DEAD-box helicase 17 (DDX17), Gallus gallus

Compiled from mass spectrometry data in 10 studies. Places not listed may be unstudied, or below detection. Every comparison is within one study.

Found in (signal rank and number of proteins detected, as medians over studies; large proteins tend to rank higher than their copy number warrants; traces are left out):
- chondrogenic micromass culture: no. 33 of 5900 (1 study)
- bursa of Fabricius (Gallus gallus with Reticuloendotheliosis virus): no. 38 of 5600 (1 study)
- brain: no. 120 of 6300 (1 study)
- midbrain: no. 250 of 5800 (1 study)
- liver: no. 240 of 3300 (2 studies, 170 to 310)
- DT40 cells: no. 340 of 5100 (2 studies, 220 to 460)
- skeletal muscle: no. 200 of 1000 (1 study)
- embryonic fibroblasts: no. 490 of 2300 (1 study)

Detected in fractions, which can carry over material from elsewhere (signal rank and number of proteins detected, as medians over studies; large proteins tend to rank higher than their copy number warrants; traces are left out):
- DT40 cells, chromatin: no. 94 of 4200 (1 study)

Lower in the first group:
- day 15 vs day 1 of chondrogenic culture [chondrogenic micromass cultures from chicken embryonic limb bud chondroprogenitor cells]: 4.5× (n=3)
- day 6 vs day 1 of chondrogenic culture [chondrogenic micromass cultures from chicken embryonic limb bud chondroprogenitor cells]: 3.5× (n=3)

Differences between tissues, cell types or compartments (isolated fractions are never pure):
- migrasomes (collagen) vs cell body [Gallus gallus embryo cells]: 1.9× lower (n=3)
- migrasomes (trypsin) vs cell body [Gallus gallus embryo cells]: 1.9× lower (n=2)